# Cdh3 (Cadherin-3), Mus musculus

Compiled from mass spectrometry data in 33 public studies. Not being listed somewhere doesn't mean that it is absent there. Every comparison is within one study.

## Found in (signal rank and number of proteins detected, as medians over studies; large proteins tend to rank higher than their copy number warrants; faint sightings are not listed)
- amniotic fluid; #160 of 530 (1 study)
- lung fibroblasts; #960 of 7100 (1 study)
- mini-oocytes; #1400 of 6000 (1 study)
- blood plasma; #980 of 2400 (1 study)
- MEF cells; #1500 of 5100 (1 study)
- cardiac outflow tract; #1700 of 6200 (1 study)
- brain endothelial cells; #2100 of 7200 (1 study)
- podocytes; #3000 of 7400 (1 study)
- full-grown oocytes; #2600 of 4200 (1 study)
- mIMCD-3 cells; #2900 of 5100 (2 studies, 2600 to 3200)
- embryonic stem cells; #3800 of 7000 (2 studies, 2800 to 4900)
- paw skin; #4000 of 6900 (2 studies, 3900 to 4100)
- fibroblasts; #4500 of 7900 (1 study)
- embryonic fibroblasts; #4400 of 7300 (6 studies, 2600 to 5900)
- anterior presomitic mesoderm; #4600 of 7500 (1 study)
- posterior presomitic mesoderm; #4600 of 7400 (1 study)
- ovary; #4800 of 7900 (1 study)
- embryo head; #5000 of 7400 (1 study)
- thymus; #5400 of 8000 (1 study)
- somites; #5300 of 7500 (1 study)
- thoracic aorta; #5500 of 7900 (1 study)

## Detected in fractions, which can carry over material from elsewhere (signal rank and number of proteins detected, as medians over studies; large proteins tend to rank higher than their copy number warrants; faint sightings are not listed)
- embryonic fibroblasts, cell surface; #120 of 570 (1 study)

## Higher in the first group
- mouse embryonic fibroblasts and early iPSC colonies during reprogramming with Yamanaka factors | CYLD-deficient vs wild-type, day 3 of reprogramming | 2.2x (n=3)
- mouse embryonic fibroblasts and early iPSC colonies during reprogramming with Yamanaka factors | CYLD-deficient vs wild-type, day 4 of reprogramming | 2.9x (n=3)
- mouse embryonic fibroblasts and early iPSC colonies during reprogramming with Yamanaka factors | day 3 vs day 0 of reprogramming, CYLD-deficient | 3.2x (n=3)
- mouse embryonic stem cells (E14TG2a) differentiated towards epiblast-like cells | 24 h of epiblast-like cell induction vs untreated | 9.4x (n=4)
- mouse embryonic stem cells (E14TG2a) differentiated towards epiblast-like cells | 72 h of epiblast-like cell induction vs untreated | 2.7x (n=4)
- mouse E14Tg2a embryonic stem cells | epiblast-like stem cells (72 h) vs 2iL ground state | quantified only in EpiLSC (n=3)
- mouse EPP2 pancreatic cancer cells with doxycycline-induced Cas9 | Elp3 knockout vs control, both with 50 nM rapamycin | 6.8x (n=5)
- oocyte-like cells (mini-oocytes) induced in culture from mouse embryonic stem cells vs fully grown oocytes collected from ovaries of mice | 4F mini-oocytes (day 21) vs in vivo fully grown oocytes | 4.7x (n=3)
- oocyte-like cells (mini-oocytes) induced in culture from mouse embryonic stem cells vs fully grown oocytes collected from ovaries of mice | 8F mini-oocytes (day 21) vs in vivo fully grown oocytes | 3.5x (n=3)
- oocytes isolated from mouse ovaries | postnatal day 5 vs day 2 | 3.5x (n=6)

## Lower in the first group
- amniotic fluid of mouse fetuses | day 17 vs day 15 | 4.8x (n=3)
- mouse CCE embryonic stem cells | wild-type LSD1 rescue vs Lsd1 knockout | 1.3x (n=4)
- mouse CCE embryonic stem cells | catalytic-mutant LSD1 (A540E/K662A) rescue vs Lsd1 knockout | 1.3x (n=4)
- cultured mouse keratinocytes co-cultured with dermal fibroblasts | Foxn1 overexpression vs GFP control, both in hypoxia | 2.1x
- mouse embryonic fibroblast (MEF) cells | osmotic stress (sucrose 450 mosm/L, 24 h) vs control medium, both mock transfected | 1.9x (n=5)
- mouse embryonic fibroblast (MEF) cells | osmotic stress (sucrose 450 mosm/L, 24 h) vs control medium, both Bpgm knockdown | 2.5x (n=5)
- oocytes isolated from mouse ovaries | postnatal day 15 vs day 10 | 4.7x (n=6)